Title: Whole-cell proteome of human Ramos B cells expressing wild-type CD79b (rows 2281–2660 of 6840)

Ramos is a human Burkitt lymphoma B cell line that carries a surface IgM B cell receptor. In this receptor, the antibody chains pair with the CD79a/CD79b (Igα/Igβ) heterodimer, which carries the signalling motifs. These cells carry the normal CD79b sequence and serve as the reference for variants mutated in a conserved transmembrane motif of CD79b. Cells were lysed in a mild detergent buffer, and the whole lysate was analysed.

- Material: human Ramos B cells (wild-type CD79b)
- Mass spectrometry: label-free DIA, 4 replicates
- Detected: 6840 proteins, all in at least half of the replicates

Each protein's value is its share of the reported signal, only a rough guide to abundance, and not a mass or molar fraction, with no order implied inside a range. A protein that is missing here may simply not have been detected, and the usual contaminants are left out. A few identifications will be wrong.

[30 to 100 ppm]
- FERM domain-containing protein (A0A8I5KWQ7)
- AACS [Q86V21]
- AAMP [Q13685]
- AARS2 [Q5JTZ9]
- ABCB7 [O75027]
- ABCD3 [P28288]
- ACOT1 [Q86TX2]
- ACSF2 [Q96CM8]
- ACSF3 [Q4G176]
- ACSL3 [O95573]
- ACTL8 [Q9H568]
- ACTR5 [Q9H9F9]
- ADD3 [Q9UEY8]
- ADPGK [Q9BRR6]
- ADPRS [Q9NX46]
- AGPAT5 [Q9NUQ2]
- ALDH6A1 [Q02252]
- ALKBH5 [Q6P6C2]
- ANKZF1 [Q9H8Y5]
- ANXA2 [P07355]
- AP3B1 [O00203]
- AP3S1 [Q92572]
- APOBEC3D [Q96AK3]
- APPL1 [Q9UKG1]
- ARFIP2 [A0A087X1E4]
- ARHGEF6 [Q15052]
- ARHGEF7 [A0A2R8YG42]
- ARID1A [O14497]
- ARMC6 [Q6NXE6]
- ARRB2 [P32121]
- ASB6 [Q9NWX5]
- ASCC2 [Q9H1I8]
- ASL [P04424]
- ASMTL [O95671]
- ASPSCR1 [Q9BZE9]
- ATF7IP [Q6VMQ6]
- ATG4B [Q9Y4P1]
- ATG5 [Q9H1Y0]
- ATP5F1D [P30049]
- ATP6V1F [Q16864]
- ATXN10 [Q9UBB4]
- ATXN2 [A0A2R8Y7E6]
- BCL7A [Q4VC05]
- BET1 [O15155]
- BIN3 [Q9NQY0]
- BLOC1S4 [Q9NUP1]
- BLOC1S5 [Q8TDH9]
- C8orf33 [Q9H7E9]
- CAMK4 [Q16566]
- CAMKK2 [Q96RR4]
- CAPZA2 [P47755]
- CAST [A0A0C4DGB5]
- CBX5 [P45973]
- CC2D1A [Q6P1N0]
- CCDC6 [Q16204]
- CCDC88B [A6NC98]
- CD2BP2 [O95400]
- CD86 [P42081]
- CDC5L [Q99459]
- CEP170 [Q5SW79]
- CEP43 [O95684]
- CERS2 [Q96G23]
- CHEK2 [O96017]
- CIRBP [Q14011]
- CLPX [O76031]
- CLTB [P09497]
- COG5 [Q9UP83]
- COMMD3 [Q9UBI1]
- COQ5 [Q5HYK3]
- CROCC [Q5TZA2]
- CTCF [P49711]
- CTNND1 [A0A669KB05]
- CTU2 [Q2VPK5]
- CXCR4 [P61073]
- D2HGDH [Q8N465]
- DAPP1 [Q9UN19]
- DBR1 [Q9UK59]
- DCAF13 [Q9NV06]
- DDX18 [Q9NVP1]
- DDX27 [Q96GQ7]
- DDX42 [Q86XP3]
- DDX54 [Q8TDD1]
- DDX55 [Q8NHQ9]
- DERA [Q9Y315]
- DHX36 [Q9H2U1]
- DHX38 [Q92620]
- DLST [P36957]
- DSTN [P60981]
- EBAG9 [O00559]
- EBNA1BP2 [Q99848]
- ECI1 [P42126]
- EDC3 [Q96F86]
- EDRF1 [Q3B7T1]
- EED [O75530]
- EEFSEC [P57772]
- EHD4 [Q9H223]
- ELF2 [Q15723]
- EMC1 [Q8N766]
- EMC7 [Q9NPA0]
- EP400 [Q96L91]
- EPM2AIP1 [Q7L775]
- ERLIN2 [O94905]
- ERMP1 [Q7Z2K6]
- EXOC2 [Q96KP1]
- FAF2 [Q96CS3]
- FAM136A [Q96C01]
- FAM3C [Q92520]
- FASTKD5 [Q7L8L6]
- FCRLA [Q7L513]
- FLI1 [Q01543]
- FOCAD [Q5VW36]
- FRG1 [Q14331]
- FRK [P42685]
- FTH1 [P02794]
- FTO [Q9C0B1]
- FTSJ3 [Q8IY81]
- FXR2 [A0A994J7P9]
- GALK2 [Q01415]
- GALT [P07902]
- GCC1 [Q96CN9]
- GGA1 [Q9UJY5]
- GGA3 [Q9NZ52]
- GGCT [O75223]
- GK [P32189]
- GLG1 [Q92896]
- GMDS [O60547]
- GMPPB [Q9Y5P6]
- GNAI3 [P08754]
- GNL1 [P36915]
- GOLGA4 [A0A8V8TPI8]
- GPKOW [Q92917]
- GPT2 [Q8TD30]
- GPX1 [P07203]
- GRWD1 [Q9BQ67]
- GTF2E1 [P29083]
- GUK1 [B1ANG9]
- Glutamyl-tRNA(Gln) amidotransferase subunit C, mitochondrial (H0YIV9)
- HACD2 [Q6Y1H2]
- HELLS [Q9NRZ9]
- HINT3 [Q9NQE9]
- HMG20A [Q9NP66]
- HMGN5 [P82970]
- HOOK3 [H0YDM4]
- HP1BP3 [Q5SSJ5]
- HSD17B8 [Q92506]
- HSPA14 [Q0VDF9]
- ID2 [Q02363]
- IFI35 [P80217]
- IGBP1 [P78318]
- IGF2R [P11717]
- IK [Q13123]
- IKBKG [C9J2V2]
- IPO11 [Q9UI26]
- IPO8 [O15397]
- IQGAP2 [Q13576]
- IREB2 [P48200]
- IRF2BP2 [Q7Z5L9]
- ITPA [Q9BY32]
- KAT8 [Q9H7Z6]
- KHK [C9JDL1]
- KIAA1143 [Q96AT1]
- KIF11 [P52732]
- KIF13B [Q9NQT8]
- KIF2C [Q99661]
- KPNA1 [P52294]
- KTI12 [Q96EK9]
- LAGE3 [Q14657]
- LDB1 [Q86U70]
- LRCH4 [O75427]
- LRRC14 [Q15048]
- LRRC57 [Q8N9N7]
- LRSAM1 [Q6UWE0]
- LSM14B [Q9BX40]
- LSM2 [Q9Y333]
- LYPLAL1 [Q5VWZ2]
- LZIC [Q8WZA0]
- MACROD1 [A0A6Q8PH91]
- MAIP1 [Q8WWC4]
- MAN1A1 [P33908]
- MAP3K7 [A0A8V8TR17]
- MAP4K4 [O95819]
- MAZ [P56270]
- MDP1 [Q86V88]
- MED27 [Q6P2C8]
- MED28 [Q9H204]
- MED6 [O75586]
- MFF [Q9GZY8]
- MGMT [P16455]
- MIA2 [Q96PC5]
- MICOS13 [Q5XKP0]
- MKI67 [P46013]
- MMUT [P22033]
- MOB3A [Q96BX8]
- MOGS [Q13724]
- MRM3 [Q9HC36]
- MRPL13 [Q9BYD1]
- MRPL16 [Q9NX20]
- MRPL38 [Q96DV4]
- MRPL43 [Q8N983]
- MRPL58 [Q14197]
- MRPS12 [O15235]
- MRPS18A [Q9NVS2]
- MRPS23 [Q9Y3D9]
- MRPS25 [P82663]
- MRPS30 [Q9NP92]
- MRPS6 [P82932]
- MSTO1 [Q9BUK6]
- MTA1 [Q13330]
- MTA3 [Q9BTC8]
- MTERF3 [Q96E29]
- MTHFR [P42898]
- MTHFS [P49914]
- MTR [Q99707]
- MYBL2 [P10244]
- MYO1C [O00159]
- NAF1 [Q96HR8]
- NAGK [Q9UJ70]
- NAT10 [Q9H0A0]
- NBN [O60934]
- NCOA3 [Q9Y6Q9]
- NDUFA10 [O95299]
- NDUFA13 [Q9P0J0]
- NDUFA2 [O43678]
- NDUFA7 [O95182]
- NDUFS4 [O43181]
- NDUFS5 [O43920]
- NELFE [P18615]
- NFS1 [Q9Y697]
- NHLRC2 [Q8NBF2]
- NIF3L1 [Q9GZT8]
- NLN [Q9BYT8]
- NOC2L [Q9Y3T9]
- NOP16 [Q9Y3C1]
- NOPCHAP1 [Q8N5I9]
- NSMCE3 [Q96MG7]
- NSUN4 [Q96CB9]
- NTMT1 [Q9BV86]
- NUBP2 [Q9Y5Y2]
- NUP88 [Q99567]
- OARD1 [Q9Y530]
- OAS1 [P00973]
- OXCT1 [P55809]
- PAF1 [Q8N7H5]
- PAPOLA [P51003]
- PCBD1 [P61457]
- PDLIM5 [Q96HC4]
- PDP1 [Q9P0J1]
- PGGT1B [P53609]
- PI4K2A [Q9BTU6]
- PIGK [Q92643]
- PIGT [Q969N2]
- PIK3C3 [Q8NEB9]
- PKN1 [Q16512]
- POLA2 [Q14181]
- POLD3 [Q15054]
- POLE3 [Q9NRF9]
- POLR1G [O15446]
- POLR2A [P24928]
- POLR2C [P19387]
- POLR2L [P62875]
- POLR3E [Q9NVU0]
- POLRMT [O00411]
- POU2F2 [P09086]
- PPFIBP2 [Q8ND30]
- PPM1B [O75688]
- PPM1F [P49593]
- PPP1R8 [Q12972]
- PPP2R5D [Q14738]
- PPP6R2 [O75170]
- PRIM1 [P49642]
- PRIM2 [P49643]
- PRKAA1 [Q13131]
- PRMT3 [O60678]
- PRPF31 [Q8WWY3]
- PSME4 [Q14997]
- PTBP3 [O95758]
- PTP4A2 [E9PJC0]
- PUM1 [Q14671]
- PUM2 [Q8TB72]
- PUS1 [Q9Y606]
- PWP1 [Q13610]
- PYCR3 [A0A0A0MQS1]
- QPCTL [Q9NXS2]
- RAB3GAP1 [Q15042]
- RALBP1 [Q15311]
- RAP1GDS1 [P52306]
- RBM3 [P98179]
- RBM39 [Q14498]
- RBM41 [Q96IZ5]
- RBM42 [Q9BTD8]
- RDH13 [Q8NBN7]
- RELA [Q2TAM5]
- REPS1 [Q96D71]
- RNASEH2C [Q8TDP1]
- RNH1 [P13489]
- RNMT [O43148]
- RPF2 [Q9H7B2]
- RPL22L1 [Q6P5R6]
- RPS6KB1 [P23443]
- RPUSD2 [Q8IZ73]
- RSRC1 [Q96IZ7]
- SAFB2 [Q14151]
- SAP18 [O00422]
- SAP30BP [Q9UHR5]
- SART1 [O43290]
- SCAF8 [Q9UPN6]
- SCRN1 [Q12765]
- SEC24D [O94855]
- SEL1L [Q9UBV2]
- SEPTIN1 [Q8WYJ6]
- SETDB1 [Q15047]
- SF3A2 [Q15428]
- SF3B5 [Q9BWJ5]
- SLC25A22 [Q9H936]
- SLC39A7 [Q92504]
- SLC43A3 [Q8NBI5]
- SLC44A1 [Q8WWI5]
- SLX9 [Q9NSI2]
- SMAP1 [Q8IYB5]
- SMC5 [Q8IY18]
- SMG9 [Q9H0W8]
- SNRPF [P62306]
- SNX27 [Q96L92]
- SSR1 [P43307]
- STARD7 [Q9NQZ5]
- STRN [O43815]
- STXBP1 [P61764]
- SUMO3 [P55854]
- SUPT4H1 [P63272]
- SUPT6H [Q7KZ85]
- SURF4 [O15260]
- TAB1 [Q15750]
- TAOK3 [Q9H2K8]
- TAX1BP1 [Q86VP1]
- TBC1D15 [Q8TC07]
- TBC1D5 [Q92609]
- TFCP2 [Q12800]
- TFEB [P19484]
- TGOLN2 [O43493]
- TIMMDC1 [Q9NPL8]
- TM9SF2 [Q99805]
- TMEM165 [Q9HC07]
- TNPO3 [Q9Y5L0]
- TOMM22 [Q9NS69]
- TPM2 [P07951]
- TPMT [P51580]
- TRABD [Q9H4I3]
- TRAF2 [Q12933]
- TRAPPC1 [Q9Y5R8]
- TRAPPC3 [O43617]
- TRIP13 [Q15645]
- TRMT10C [Q7L0Y3]
- TRUB1 [Q8WWH5]
- TUBGCP2 [Q9BSJ2]
- TUBGCP3 [Q96CW5]
- TWF1 [Q12792]
- TWF2 [Q6IBS0]
- TXLNG [Q9NUQ3]
- UBE2H [P62256]
- UBE2R2 [Q712K3]
- UBLCP1 [Q8WVY7]
- UNC45A [Q9H3U1]
- UQCR10 [Q9UDW1]
- UROD [P06132]
- USP10 [Q14694]
- VMA12 [Q8N511]
- VPS4A [Q9UN37]
- WASF2 [Q9Y6W5]
- WDR55 [Q9H6Y2]
- WDR82 [Q6UXN9]
- XIRP2 [A0A5F9ZH43]
- XPO5 [Q9HAV4]
- XPOT [O43592]
- XRCC1 [P18887]
- YIPF3 [Q9GZM5]
- YLPM1 [P49750]
- YTHDF1 [Q9BYJ9]
- YY1 [P25490]
- ZFP64 [Q9NTW7]
- ZMIZ1 [Q9ULJ6]